## FNBP1 (Formin binding protein 1) in Sus scrofa

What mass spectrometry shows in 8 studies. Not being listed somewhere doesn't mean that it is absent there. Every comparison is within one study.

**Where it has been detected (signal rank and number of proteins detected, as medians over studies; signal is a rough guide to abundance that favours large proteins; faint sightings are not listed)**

• peripheral blood mononuclear cells — #610 of 2800 (1 study)
• lung — #1500 of 4600 (1 study)
• lung lower lobe — #1800 of 3200 (1 study)
• lung — #2400 of 6100 (1 study)
• endometrium — #2500 of 5100 (1 study)
• lung upper lobe — #1900 of 2900 (1 study)
• ileum — #2100 of 3300 (1 study)
• pituitary gland — #4000 of 6400 (1 study)
• anterior pituitary cells — #4100 of 6400 (1 study)